**CORO1A, Coronin in Canis lupus [E2QSZ5]**

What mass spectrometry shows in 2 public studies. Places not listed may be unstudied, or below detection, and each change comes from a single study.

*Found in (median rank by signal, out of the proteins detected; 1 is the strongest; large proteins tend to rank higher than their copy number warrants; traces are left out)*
mammary tumor  #260 of 2000 (1 study)

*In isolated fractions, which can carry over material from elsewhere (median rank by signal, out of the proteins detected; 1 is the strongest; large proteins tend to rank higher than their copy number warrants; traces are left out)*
jejunum, mucus  #470 of 3500 (1 study)
duodenum, mucus  #470 of 3300 (1 study)
ileum, mucus  #670 of 3100 (1 study)